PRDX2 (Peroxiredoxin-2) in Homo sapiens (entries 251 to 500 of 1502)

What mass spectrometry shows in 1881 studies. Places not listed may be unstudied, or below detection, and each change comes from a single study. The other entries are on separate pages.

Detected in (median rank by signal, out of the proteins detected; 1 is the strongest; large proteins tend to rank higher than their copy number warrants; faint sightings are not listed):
* T cells [#120 of 3700 (7 studies, 41 to 570)]
* HEK293T cells [#140 of 4900 (47 studies, middle half 100 to 240)]
* LM3 cells [#140 of 5300 (1 study)]
* LUHMES cells [#140 of 4700 (2 studies, 110 to 160)]
* HEL cells [#150 of 5500 (1 study)]
* kidney organoids [#130 of 3800 (2 studies, 83 to 170)]
* lens [#60 of 880 (2 studies, 58 to 62)]
* honeycomb cyst airway [#120 of 3500 (1 study)]
* SK-BR-3 cells [#150 of 5600 (3 studies, 150 to 490)]
* K562 cells [#160 of 5900 (23 studies, middle half 130 to 230)]
* kidney [#110 of 2700 (10 studies, middle half 64 to 170)]
* 293T cells [#150 of 5400 (2 studies, 96 to 210)]
* ReN-derived astrocytes [#100 of 2300 (1 study)]
* PC-3 and PC-3M cells [#110 of 2600 (1 study)]
* OPM-2 cells [#190 of 8100 (1 study)]
* granulosa cells [#130 of 4000 (4 studies, 74 to 160)]
* Ewing sarcoma cells [#180 of 7300 (1 study)]
* gingival crevicular fluid [#63 of 880 (1 study)]
* Hep3B2.1-7 cells [#170 of 6600 (1 study)]
* nasal epithelium ALI culture [#140 of 4300 (1 study)]
* B cells [#110 of 2900 (3 studies, 64 to 500)]
* prefrontal cortex [#86 of 1600 (3 studies, 33 to 140)]
* breast tumor [#120 of 3200 (9 studies, middle half 78 to 130)]
* nasal epithelium ALI culture (Homo sapiens with Severe acute respiratory syndrome coronavirus 2) [#140 of 4300 (1 study)]
* thoracic aorta [#180 of 6800 (1 study)]
* liver [#150 of 4700 (21 studies, middle half 120 to 180)]
* OECM-1 cells [#180 of 6700 (1 study)]
* MM6 cells [#160 of 5900 (1 study)]
* peripheral blood AML blasts [#160 of 5500 (1 study)]
* small airway [#110 of 2600 (1 study)]
* pancreatic islets [#150 of 4700 (3 studies, 44 to 180)]
* neuroblastoma cells [#110 of 2700 (2 studies, 67 to 160)]
* interventricular septum [#160 of 5400 (1 study)]
* infrarenal aorta [#110 of 2300 (1 study)]
* RKO cells [#160 of 5200 (9 studies, middle half 140 to 270)]
* HEK293 cells [#160 of 5200 (53 studies, middle half 83 to 220)]
* alveolar type 2 epithelial cells [#110 of 2600 (1 study)]
* SK-N-SH cells [#130 of 3300 (1 study)]
* lymph node [#100 of 2000 (1 study)]
* tumor [#180 of 6200 (1 study)]
* lung microvascular endothelial cells [#150 of 4600 (1 study)]
* SiHa cells (Homo sapiens with Human papillomavirus type 16) [#140 of 3900 (1 study)]
* NT2-D1 cells [#160 of 4800 (1 study)]
* primary hepatocytes [#160 of 4900 (3 studies, 140 to 220)]
* lung alveoli [#93 of 1700 (1 study)]
* AML cells [#180 of 6000 (3 studies, 130 to 870)]
* neural retina [#65 of 810 (1 study)]
* induced regulatory T cells [#140 of 3500 (1 study)]
* prostate cancer organoids [#190 of 7100 (1 study)]
* SK-N-BE(2)-C cells [#160 of 4700 (1 study)]
* metastatic pancreatic ductal adenocarcinoma tumor [#190 of 7000 (1 study)]
* OCI-AML2 cells [#170 of 5200 (2 studies, 160 to 170)]
* enteroids [#180 of 6300 (1 study)]
* H9 embryonic stem cells [#160 of 4600 (1 study)]
* NCI-H2030 cells [#180 of 5600 (2 studies, 120 to 230)]
* Ewing sarcoma xenograft tumors (Homo sapiens with Mus musculus) [#180 of 5600 (1 study)]
* intervertebral disc (Homo sapiens with Mycobacterium tuberculosis) [#88 of 1400 (1 study)]
* MOLM-13 cells [#160 of 4800 (4 studies, 73 to 450)]
* SK-N-SH cells (Homo sapiens with Japanese encephalitis virus) [#130 of 3200 (1 study)]
* MM.1S cells [#180 of 5600 (8 studies, middle half 130 to 290)]
* heart [#120 of 2400 (6 studies, 60 to 370)]
* EOL-1 cells [#180 of 5900 (1 study)]
* surgical drain fluid [#98 of 1700 (1 study)]
* appendix [#110 of 2000 (1 study)]
* microglia [#200 of 7200 (1 study)]
* HMEC-1 cells [#140 of 3300 (1 study)]
* amnion [#110 of 2100 (1 study)]
* SK-N-SH cells (Homo sapiens with West Nile virus) [#140 of 3200 (1 study)]
* ileum [#140 of 3500 (1 study)]
* liver metastasis [#200 of 7000 (1 study)]
* AMO-1 cells [#150 of 3900 (2 studies, 100 to 200)]
* U251 cells [#180 of 5400 (3 studies, 130 to 280)]
* pancreas [#140 of 3600 (6 studies, 32 to 360)]
* exocrine pancreas parenchyma [#120 of 2500 (1 study)]
* vestibular schwannoma [#56 of 530 (1 study)]
* CD4+ T cells [#130 of 2700 (5 studies, 74 to 1300)]
* glioblastoma [#140 of 3400 (8 studies, middle half 52 to 390)]
* esophageal epithelium [#120 of 2500 (1 study)]
* colorectal tumor [#160 of 4000 (5 studies, 93 to 350)]
* T-ALL cells [#170 of 4800 (2 studies, 75 to 270)]
* urinary bladder [#140 of 3100 (2 studies, 110 to 170)]
* iPSC-derived cardiac cells [#210 of 6800 (1 study)]
* CD34+ hematopoietic stem/progenitor cells [#210 of 7000 (1 study)]
* colon submucosa/wall [#140 of 3000 (1 study)]
* brown adipocytes [#140 of 3100 (1 study)]
* BeWo b30 cells [#160 of 4000 (1 study)]
* HUVEC [#200 of 6000 (7 studies, 100 to 480)]
* pancreatic tumor [#180 of 5100 (4 studies, 150 to 430)]
* A549-ACE2 cells [#180 of 5100 (1 study)]
* T-REx-293 cells [#220 of 7100 (2 studies, 210 to 230)]
* ascending colon [#120 of 2300 (1 study)]
* T47D cells [#170 of 4300 (8 studies, middle half 120 to 290)]
* iPSC-derived astrocytes [#220 of 6800 (3 studies, 55 to 270)]
* aortic valve [#160 of 3800 (1 study)]
* RPMI-8226 cells [#180 of 4900 (3 studies, 80 to 720)]
* bone marrow mesenchymal stem cells [#170 of 4000 (3 studies, 99 to 1800)]
* motor cortex [#150 of 3000 (1 study)]
* NCI-H292 cells [#120 of 2000 (1 study)]
* temporal lobe [#160 of 3800 (1 study)]
* regulatory T cells [#150 of 3100 (1 study)]
* pancreatic cancer cell lines [#160 of 3500 (1 study)]
* MDA-MB-436 cells [#110 of 1600 (1 study)]
* endometrial organoids [#87 of 1100 (1 study)]
* semen [#95 of 1300 (2 studies, 70 to 120)]
* EBC-1 cells [#190 of 5000 (2 studies, 130 to 250)]
* mammary epithelial and breast cancer cell lines [#180 of 4300 (1 study)]
* RMG-1 cells [#140 of 2500 (1 study)]
* gingival crevicular fluid (Homo sapiens with microbial community) [#140 of 2500 (1 study)]
* SW480 cells [#220 of 6500 (9 studies, middle half 190 to 280)]
* uterine fluid [#140 of 2400 (1 study)]
* kidney stone [#55 of 400 (1 study)]
* CD3+ T cells [#150 of 3100 (1 study)]
* glioma stem cells [#230 of 7000 (3 studies, 29 to 310)]
* PL-21 cells [#210 of 5700 (1 study)]
* induced pluripotent stem cells [#230 of 7000 (20 studies, middle half 140 to 330)]
* breast lobules [#83 of 900 (1 study)]
* peripheral blood mononuclear cells [#220 of 6100 (4 studies, 84 to 610)]
* QH cells [#160 of 3500 (1 study)]
* melanoma [#240 of 7300 (3 studies, 99 to 1600)]
* LS174T cells [#200 of 4700 (2 studies, 180 to 210)]
* Huh1 cells [#220 of 5900 (2 studies, 170 to 260)]
* brain endothelial cells [#260 of 8500 (1 study)]
* ChiPS4 cells [#180 of 3900 (1 study)]
* KYSE-270 cells [#260 of 8300 (1 study)]
* mature scar [#110 of 1400 (1 study)]
* peripheral nerve [#61 of 450 (1 study)]
* KGN cells [#180 of 4100 (3 studies, 160 to 360)]
* synovial fibroblasts [#180 of 4100 (2 studies, 150 to 220)]
* inner limiting membrane [#75 of 670 (1 study)]
* intervertebral disc [#80 of 750 (2 studies, 74 to 85)]
* A549-ACE2 cells (Homo sapiens with Severe acute respiratory syndrome coronavirus 2) [#210 of 5200 (1 study)]
* skin epidermis [#45 of 240 (1 study)]
* esophagus [#150 of 2800 (6 studies, 55 to 720)]
* HFF-1 cells [#200 of 4700 (4 studies, 130 to 370)]
* cancer cell lines [#240 of 6900 (2 studies, 72 to 420)]
* articular chondrocytes [#190 of 4000 (2 studies, 35 to 340)]
* gingiva [#110 of 1400 (1 study)]
* colon cancer cells [#230 of 6100 (1 study)]
* NBL-S cells [#190 of 3900 (1 study)]
* activated CD4+ T cells [#180 of 3400 (1 study)]
* NLF cells [#180 of 3600 (1 study)]
* liver spheroids [#180 of 3700 (2 studies, 97 to 270)]
* SW620 cells [#210 of 5000 (6 studies, 83 to 440)]
* iPSC-derived skeletal muscle cells [#100 of 1200 (1 study)]
* Caco-2 cells [#200 of 4500 (7 studies, 77 to 730)]
* femoral artery [#180 of 3600 (1 study)]
* blastocyst [#230 of 5800 (1 study)]
* KG-1a cells [#240 of 6000 (1 study)]
* craniopharyngioma [#180 of 3600 (1 study)]
* JHOC-5 cells [#250 of 6900 (2 studies, 220 to 290)]
* pancreatic ductal adenocarcinoma xenograft (Homo sapiens with Mus musculus) [#160 of 2800 (1 study)]
* epiretinal membrane [#100 of 1200 (1 study)]
* SNU-423 cells [#250 of 6600 (1 study)]
* HepAD38 cells [#200 of 4400 (1 study)]
* liver endothelial cells [#280 of 8400 (1 study)]
* coronary artery endothelial cells [#190 of 3900 (4 studies, 49 to 530)]
* MCF10A cells [#180 of 3400 (11 studies, middle half 110 to 230)]
* sweat [#94 of 920 (2 studies, 91 to 98)]
* H1792 cells [#170 of 2900 (1 study)]
* A375 cells [#240 of 5600 (16 studies, middle half 130 to 290)]
* astrocytes [#200 of 4000 (3 studies, 100 to 720)]
* tumor interstitial fluid [#120 of 1400 (2 studies, 67 to 170)]
* lung endothelial cells [#290 of 8500 (1 study)]
* brain microvascular endothelial cells [#220 of 4900 (5 studies, 200 to 620)]
* peripheral blood leukemia cells [#240 of 5600 (3 studies, 230 to 340)]
* SKOV3-IP1 cells [#250 of 6300 (1 study)]
* gastric cancer cell lines [#280 of 7500 (1 study)]
* vertebral bone [#60 of 360 (1 study)]
* WI-38 cells [#160 of 2500 (1 study)]
* HepaRG cells [#150 of 2200 (3 studies, 98 to 240)]
* glomeruli [#90 of 790 (5 studies, 26 to 210)]
* blood outgrowth endothelial cells [#290 of 8300 (1 study)]
* CaOV3 cells [#230 of 5000 (1 study)]
* KM12 cells [#240 of 5500 (2 studies, 200 to 280)]
* iPSC-derived cortical neurons [#240 of 5500 (2 studies, 39 to 440)]
* BxPC-3 cells [#170 of 2800 (4 studies, 120 to 240)]
* embryonic stem cells [#270 of 7100 (6 studies, 100 to 1100)]
* dental pulp stem cells [#210 of 4400 (1 study)]
* dermis [#150 of 2300 (3 studies, 150 to 250)]
* A431/CCKBR cells [#190 of 3500 (1 study)]
* occipital cortex [#200 of 3800 (1 study)]
* right atrium [#240 of 5200 (2 studies, 100 to 370)]
* NT2 cells [#250 of 6100 (2 studies, 230 to 280)]
* 2102Ep cells [#180 of 3200 (1 study)]
* A431 cells [#260 of 6200 (4 studies, 100 to 380)]
* 3D intestinal model (Homo sapiens with Entamoeba histolytica) [#120 of 1200 (1 study)]
* VL-17A cells [#260 of 6100 (1 study)]
* pericytes (Homo sapiens with Severe acute respiratory syndrome coronavirus 2) [#270 of 6500 (1 study)]
* NCI-H929 cells [#310 of 8500 (1 study)]
* patient-derived tumoroids [#270 of 6600 (1 study)]
* skin [#140 of 1800 (16 studies, middle half 97 to 310)]
* carotid artery [#120 of 1200 (2 studies, 86 to 150)]
* bronchial epithelial cells (Homo sapiens with Severe acute respiratory syndrome-related coronavirus) [#250 of 5400 (1 study)]
* fibroblastic foci [#150 of 2000 (2 studies, 140 to 160)]
* trophectoderm-like cells [#310 of 8600 (1 study)]
* ocular surface [#130 of 1600 (1 study)]
* induced hepatocytes [#260 of 5900 (1 study)]
* iPSC-derived neural cells [#310 of 8300 (1 study)]
* CD8+ T cells [#160 of 2400 (4 studies, 44 to 530)]
* Ramos cells [#230 of 4500 (5 studies, 120 to 260)]
* tumor pericytes [#250 of 5600 (1 study)]
* umbilical vein endothelial cells [#220 of 4100 (6 studies, 74 to 280)]
* kidney endothelial cells [#310 of 8500 (1 study)]
* oral squamous cell carcinoma [#230 of 4600 (1 study)]
* MDA-MB-468 cells [#250 of 5600 (5 studies, 91 to 560)]
* terminal ileum [#130 of 1500 (1 study)]
* HFFF2 cells (Homo sapiens with Human betaherpesvirus 5) [#280 of 6800 (1 study)]
* HCC38 cells [#110 of 960 (1 study)]
* testicular peritubular cells [#170 of 2600 (2 studies, 140 to 210)]
* bronchial epithelial cells (Homo sapiens with Severe acute respiratory syndrome coronavirus 2) [#250 of 5400 (1 study)]
* BJ-5ta cells [#280 of 6400 (1 study)]
* wound fluid [#95 of 750 (1 study)]
* cardiac endothelial cells [#320 of 8400 (1 study)]
* liver microtissues [#130 of 1300 (1 study)]
* cultured cancer cells [#320 of 8300 (1 study)]
* SU-DIPGXIII cells [#180 of 2600 (1 study)]
* colorectal adenoma [#250 of 5200 (2 studies, 250 to 260)]
* coronary artery smooth muscle cells [#210 of 3600 (2 studies, 180 to 240)]
* muscle-tendon tissue [#190 of 3000 (1 study)]
* thyroid gland [#220 of 4000 (3 studies, 120 to 220)]
* Burkitt lymphoma tumor [#240 of 4900 (1 study)]
* limbal epithelial stem cells [#230 of 4100 (1 study)]
* gastric tumor stroma [#140 of 1500 (1 study)]
* ABC-1 cells [#200 of 3300 (1 study)]
* kidney cortex [#200 of 3100 (3 studies, 190 to 270)]
* skin mast cells [#190 of 2900 (1 study)]
* SW48 cells [#210 of 3400 (1 study)]
* leukocytes [#110 of 880 (1 study)]
* RPE1 cells [#200 of 3000 (6 studies, 60 to 260)]
* A673 cells [#280 of 5900 (2 studies, 220 to 330)]
* HCT116 cells [#250 of 4900 (33 studies, middle half 160 to 360)]
* CD8+ CAR-T cells [#290 of 6400 (1 study)]
* Hs68 cells [#120 of 1200 (1 study)]
* naive B cells [#210 of 3300 (2 studies, 54 to 360)]
* KARPAS-45 cells [#210 of 3400 (1 study)]
* Huh7 cells [#290 of 6500 (14 studies, middle half 200 to 490)]
* CD34+ bone marrow cells [#240 of 4100 (1 study)]
* kidney tubules [#260 of 5000 (1 study)]
* BT-549 cells [#280 of 5900 (4 studies, 100 to 640)]
* SW480 and SW620 cells [#220 of 3700 (1 study)]
* AML blasts [#280 of 5800 (2 studies, 190 to 380)]
* tonsil [#220 of 3600 (2 studies, 36 to 410)]
* pericytes (Homo sapiens with Human immunodeficiency virus 1 with Severe acute respiratory syndrome coronavirus 2) [#300 of 6500 (1 study)]
* HD-MB03 cells [#250 of 4300 (2 studies, 150 to 340)]
* intracranial artery [#77 of 420 (1 study)]
* cytotrophoblast progenitor cells [#200 of 2900 (1 study)]
* nasal mucosa [#190 of 2400 (2 studies, 120 to 250)]
* nasal secretions [#140 of 1400 (1 study)]
* LOUCY cells [#230 of 3600 (1 study)]
* A375R cells [#290 of 5600 (1 study)]